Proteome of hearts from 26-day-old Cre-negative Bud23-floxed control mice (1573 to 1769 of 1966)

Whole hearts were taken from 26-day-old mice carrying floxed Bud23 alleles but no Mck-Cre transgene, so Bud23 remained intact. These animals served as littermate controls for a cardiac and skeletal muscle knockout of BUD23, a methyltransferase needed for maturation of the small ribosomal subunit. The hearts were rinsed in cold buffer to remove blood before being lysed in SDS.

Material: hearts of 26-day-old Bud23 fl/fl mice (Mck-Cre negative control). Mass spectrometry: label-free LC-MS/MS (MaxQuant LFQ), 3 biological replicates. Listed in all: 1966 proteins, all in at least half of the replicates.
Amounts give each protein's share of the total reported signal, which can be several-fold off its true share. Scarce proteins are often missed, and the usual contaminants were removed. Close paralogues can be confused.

| gene | description | abundance (ppm) |
| --- | --- | --- |
| Cds2 | Phosphatidate cytidylyltransferase 2 | 9.2 |
| Kpna3 | Importin subunit alpha-4 | 9.2 |
| Stat5b/Stat5a | Signal transducer and activator of transcription 5B | 9.2 |
| Ilf3 | Interleukin enhancer-binding factor 3 | 9.2 |
| Lrp1 | Prolow-density lipoprotein receptor-related protein 1 | 9.2 |
| Tgfbi | Transforming growth factor-beta-induced protein ig-h3 | 9.2 |
| Plin1 | Perilipin-1 | 9.2 |
| Strn3 | Striatin-3 | 9.1 |
| Ciapin1 | Anamorsin | 9.1 |
| Blvra | Biliverdin reductase A | 9.1 |
| Camk2g/Camk2b | Calcium/calmodulin-dependent protein kinase type II subunit gamma | 9.1 |
| Hras/Kras/Nras | GTPase HRas | 9 |
| Prmt1 | Protein arginine N-methyltransferase 1 | 9 |
| Fars2 | Phenylalanine--tRNA ligase, mitochondrial | 9 |
| Scfd1 | Sec1 family domain-containing protein 1 | 9 |
| Qrsl1 | Glutamyl-tRNA(Gln) amidotransferase subunit A, mitochondrial | 9 |
| Uchl3 | Ubiquitin carboxyl-terminal hydrolase isozyme L3 | 9 |
| Metap1 | Methionine aminopeptidase 1 | 8.9 |
| Ace | Angiotensin-converting enzyme | 8.9 |
| Fmo1 | Flavin-containing monooxygenase 1 | 8.9 |
| Nit1 | Deaminated glutathione amidase | 8.9 |
| Erap1 | Endoplasmic reticulum aminopeptidase 1 | 8.9 |
| Pnpt1 | Polyribonucleotide nucleotidyltransferase 1, mitochondrial | 8.9 |
| Timm29 | Mitochondrial import inner membrane translocase subunit Tim29 | 8.9 |
| Mtpn | Myotrophin | 8.9 |
| Tmed4 | Transmembrane emp24 domain-containing protein 4 | 8.9 |
| Mrpl2 | Large ribosomal subunit protein uL2m | 8.9 |
| Mrps2 | Small ribosomal subunit protein uS2m | 8.9 |
| Stk39 | STE20/SPS1-related proline-alanine-rich protein kinase | 8.8 |
| G6pdx/G6pd2 | Glucose-6-phosphate 1-dehydrogenase X | 8.7 |
| Cfb | Complement factor B | 8.7 |
| Cttn | Src substrate cortactin | 8.7 |
| Srsf5 | Serine/arginine-rich splicing factor 5 | 8.7 |
| Lancl1 | Glutathione S-transferase LANCL1 | 8.6 |
| Psme2 | Proteasome activator complex subunit 2 | 8.6 |
| Npepl1 | Probable aminopeptidase NPEPL1 | 8.6 |
| Macroh2a2 | Core histone macro-H2A.2 | 8.6 |
| Oplah | 5-oxoprolinase | 8.6 |
| Prps1/Prps2 | Ribose-phosphate pyrophosphokinase 1 | 8.6 |
| Cd59a | CD59A glycoprotein | 8.5 |
| Mrps14 | Small ribosomal subunit protein uS14m | 8.5 |
| Rnpep | Aminopeptidase B | 8.5 |
| Hmgb3 | High mobility group protein B3 | 8.5 |
| Cars2 | Probable cysteine--tRNA ligase, mitochondrial | 8.5 |
| Arl1 | ADP-ribosylation factor-like protein 1 | 8.5 |
| Akap12 | A-kinase anchor protein 12 | 8.4 |
| Cmpk1 | UMP-CMP kinase | 8.4 |
| Lclat1 | Lysocardiolipin acyltransferase 1 | 8.4 |
| Tmx1 | Thioredoxin-related transmembrane protein 1 | 8.4 |
| Mrps17 | Small ribosomal subunit protein uS17m | 8.4 |
| Rbm24/Rbm38 | RNA-binding protein 24 | 8.3 |
| Dek | Protein DEK | 8.3 |
| Acy3 | N-acyl-aromatic-L-amino acid amidohydrolase (carboxylate-forming) | 8.3 |
| Afm | Afamin | 8.3 |
| Sco1 | Protein SCO1 homolog, mitochondrial | 8.3 |
| Mrc1 | Macrophage mannose receptor 1 | 8.3 |
| Sae1 | SUMO-activating enzyme subunit 1 | 8.3 |
| Lrpap1 | Alpha-2-macroglobulin receptor-associated protein | 8.2 |
| Smpd2 | Sphingomyelin phosphodiesterase 2 | 8.2 |
| Rps6ka3 | Ribosomal protein S6 kinase alpha-3 | 8.2 |
| Sub1 | Activated RNA polymerase II transcriptional coactivator p15 | 8.2 |
| Scarb2 | Lysosome membrane protein 2 | 8.1 |
| Mfap5 | Microfibrillar-associated protein 5 | 8.1 |
| Map1lc3a | Microtubule-associated protein 1 light chain 3 alpha | 8.1 |
| Itga1 | Integrin alpha-1 | 8.1 |
| Clpx | ATP-dependent clpX-like chaperone, mitochondrial | 8.1 |
| Lmnb2 | Lamin-B2 | 8.1 |
| Celf2 | CUGBP Elav-like family member 2 | 8.1 |
| Mrpl27 | Large ribosomal subunit protein bL27m | 8 |
| Pdk4 | [Pyruvate dehydrogenase (acetyl-transferring)] kinase isozyme 4, mitochondrial | 8 |
| Mrps5 | Small ribosomal subunit protein uS5m | 8 |
| Mrpl18 | Large ribosomal subunit protein uL18m | 8 |
| Ndufaf1 | Complex I intermediate-associated protein 30, mitochondrial | 8 |
| Nomo1 | BOS complex subunit NOMO1 | 7.9 |
| Oxsm | 3-oxoacyl-[acyl-carrier-protein] synthase, mitochondrial | 7.9 |
| Khsrp | Far upstream element-binding protein 2 | 7.9 |
| Aldh3a2 | Aldehyde dehydrogenase family 3 member A2 | 7.9 |
| Ubap2l | Ubiquitin-associated protein 2-like | 7.8 |
| Nop58 | Nucleolar protein 58 | 7.8 |
| Fam98a | Protein FAM98A | 7.8 |
| Armc1 | Armadillo repeat-containing protein 1 | 7.7 |
| Parl | Presenilin-associated rhomboid-like protein, mitochondrial | 7.7 |
| Nae1 | NEDD8-activating enzyme E1 regulatory subunit | 7.7 |
| Tpp1 | Tripeptidyl-peptidase 1 | 7.7 |
| Efhd2 | EF-hand domain-containing protein D2 | 7.7 |
| Snx5 | Sorting nexin-5 | 7.7 |
| Sugt1 | Protein SGT1 homolog | 7.7 |
| Ccdc51 | Mitochondrial potassium channel | 7.6 |
| Sf3a1 | Splicing factor 3A subunit 1 | 7.6 |
| Mrpl21 | Large ribosomal subunit protein bL21m | 7.6 |
| Mat2a | S-adenosylmethionine synthase isoform type-2 | 7.5 |
| Nt5c2 | Cytosolic purine 5'-nucleotidase | 7.5 |
| Snap23 | Synaptosomal-associated protein 23 | 7.5 |
| Hnrnpdl | Heterogeneous nuclear ribonucleoprotein D-like | 7.4 |
| Rab8a | Ras-related protein Rab-8A | 7.3 |
| Arhgap1 | Rho GTPase-activating protein 1 | 7.3 |
| Acyp1 | Acylphosphatase-1 | 7.3 |
| Hmbs | Porphobilinogen deaminase | 7.3 |
| Gnao1 | Guanine nucleotide-binding protein G(o) subunit alpha | 7.3 |
| Mmaa | Methylmalonic aciduria type A homolog, mitochondrial | 7.3 |
| Carhsp1 | Calcium-regulated heat stable protein 1 | 7.2 |
| Fhod3 | FH1/FH2 domain-containing protein 3 | 7.2 |
| Fyco1 | FYVE and coiled-coil domain-containing protein 1 | 7.2 |
| Entpd2 | Ectonucleoside triphosphate diphosphohydrolase 2 | 7.2 |
| Dst | Dystonin | 7.2 |
| Cul3 | Cullin-3 | 7.1 |
| Ppp5c | Serine/threonine-protein phosphatase 5 | 7.1 |
| Clasp1 | CLIP-associating protein 1 | 7.1 |
| Mrps21 | Small ribosomal subunit protein bS21m | 7.1 |
| Mat2b | Methionine adenosyltransferase 2 subunit beta | 7.1 |
| Sh3glb2 | Endophilin-B2 | 7.1 |
| Dhx15 | ATP-dependent RNA helicase DHX15 | 7.1 |
| Mrps26 | Small ribosomal subunit protein mS26 | 7.1 |
| Mrps31 | Small ribosomal subunit protein mS31 | 7.1 |
| Nherf2 | Na(+)/H(+) exchange regulatory cofactor NHE-RF2 | 7.1 |
| Prkcsh | Glucosidase 2 subunit beta | 7 |
| Bag2 | BAG family molecular chaperone regulator 2 | 7 |
| Adh1 | Alcohol dehydrogenase 1 | 7 |
| Tmed2 | Transmembrane emp24 domain-containing protein 2 | 6.9 |
| Gbp2 | Guanylate-binding protein 2 | 6.9 |
| Mrps9 | Small ribosomal subunit protein uS9m | 6.9 |
| Rab5b | Ras-related protein Rab-5B | 6.9 |
| Adrm1 | Proteasomal ubiquitin receptor ADRM1 | 6.9 |
| Oxa1l | Mitochondrial inner membrane protein OXA1L | 6.9 |
| Cenpv | Centromere protein V | 6.9 |
| Nudt21 | Cleavage and polyadenylation specificity factor subunit 5 | 6.9 |
| Wdr77 | Methylosome protein WDR77 | 6.8 |
| Ndufaf2 | NADH dehydrogenase [ubiquinone] 1 alpha subcomplex assembly factor 2 | 6.8 |
| Mrpl17 | Large ribosomal subunit protein bL17m | 6.8 |
| Mipep | Mitochondrial intermediate peptidase | 6.8 |
| Nqo1 | NAD(P)H dehydrogenase [quinone] 1 | 6.8 |
| Stx12 | Syntaxin-12 | 6.8 |
| Nrp1 | Neuropilin-1 | 6.8 |
| Eif5b | Eukaryotic translation initiation factor 5B | 6.7 |
| Eftud2 | 116 kDa U5 small nuclear ribonucleoprotein component | 6.7 |
| Serpina3n | Serine protease inhibitor A3N | 6.7 |
| Fetub | Fetuin-B | 6.7 |
| Esyt2 | Extended synaptotagmin-2 | 6.7 |
| Tor1aip1 | Torsin-1A-interacting protein 1 | 6.7 |
| Hint3 | Adenosine 5'-monophosphoramidase HINT3 | 6.7 |
| Add3 | Gamma-adducin | 6.7 |
| Rangap1 | Ran GTPase-activating protein 1 | 6.7 |
| Bax | Apoptosis regulator BAX | 6.6 |
| Dhrs1 | Dehydrogenase/reductase SDR family member 1 | 6.6 |
| Slc12a4 | Solute carrier family 12 member 4 | 6.6 |
| Ca4 | Carbonic anhydrase 4 | 6.6 |
| Serpinb1a | Leukocyte elastase inhibitor A | 6.5 |
| Dpep1 | Dipeptidase 1 | 6.5 |
| Tamm41 | Phosphatidate cytidylyltransferase, mitochondrial | 6.5 |
| Tmx3 | Protein disulfide-isomerase TMX3 | 6.5 |
| Eif2a | Eukaryotic translation initiation factor 2A | 6.4 |
| Itga2b | Integrin alpha-IIb | 6.4 |
| Nmt1 | Glycylpeptide N-tetradecanoyltransferase 1 | 6.4 |
| Ubr4 | E3 ubiquitin-protein ligase UBR4 | 6.4 |
| Gss | Glutathione synthetase | 6.4 |
| Dad1 | Dolichyl-diphosphooligosaccharide--protein glycosyltransferase subunit DAD1 | 6.4 |
| Icam2 | Intercellular adhesion molecule 2 | 6.3 |
| Rdh13 | Retinol dehydrogenase 13 | 6.3 |
| Msrb3 | Methionine-R-sulfoxide reductase B3, mitochondrial | 6.3 |
| Rbm14 | RNA-binding protein 14 | 6.3 |
| Snx6 | Sorting nexin-6 | 6.3 |
| Pxdn | Peroxidasin homolog | 6.3 |
| Cyfip1 | Cytoplasmic FMR1-interacting protein 1 | 6.2 |
| Ccdc47 | PAT complex subunit CCDC47 | 6.2 |
| Ier3ip1 | Immediate early response 3-interacting protein 1 | 6.2 |
| Cmpk2 | UMP-CMP kinase 2, mitochondrial | 6.2 |
| Snu13 | NHP2-like protein 1 | 6.2 |
| Hspa1a/Hspa1b | Heat shock 70 kDa protein 1A | 6.2 |
| Agrn | Agrin | 6.2 |
| Nlrx1 | NLR family member X1 | 6.2 |
| Rab12 | Ras-related protein Rab-12 | 6.2 |
| Cmc1 | COX assembly mitochondrial protein homolog | 6.2 |
| Ppme1 | Protein phosphatase methylesterase 1 | 6.1 |
| Gsk3b | Glycogen synthase kinase-3 beta | 6.1 |
| Pfdn2 | Prefoldin subunit 2 | 6.1 |
| Ddx3y | ATP-dependent RNA helicase DDX3Y | 6.1 |
| Eif3g | Eukaryotic translation initiation factor 3 subunit G | 6 |
| Clptm1 | Putative lipid scramblase CLPTM1 | 6 |
| Timm10 | Mitochondrial import inner membrane translocase subunit Tim10 | 5.9 |
| Mrpl46 | Large ribosomal subunit protein mL46 | 5.9 |
| Rbm39 | RNA-binding protein 39 | 5.9 |
| Arhgef7 | Rho guanine nucleotide exchange factor 7 | 5.9 |
| Golga2 | Golgin subfamily A member 2 | 5.9 |
| Afdn | Afadin | 5.9 |
| Nenf | Neudesin | 5.9 |
| Map2k1 | Dual specificity mitogen-activated protein kinase kinase 1 | 5.8 |
| Apex1 | DNA repair nuclease/redox regulator APEX1 | 5.8 |
| Rhog | Rho-related GTP-binding protein RhoG | 5.8 |
| Marchf5 | E3 ubiquitin-protein ligase MARCHF5 | 5.8 |
| Dlg1 | Disks large homolog 1 | 5.8 |
| Klc1 | Kinesin light chain 1 | 5.7 |
| Clpb | Mitochondrial disaggregase | 5.7 |
| Pgrmc1 | Membrane-associated progesterone receptor component 1 | 5.6 |
| Tgfb1i1 | Transforming growth factor beta-1-induced transcript 1 protein | 5.6 |
| Tmem33 | Transmembrane protein 33 | 5.6 |
| Q91V76 | Ester hydrolase C11orf54 homolog | 5.6 |
| Sun2 | SUN domain-containing protein 2 | 5.6 |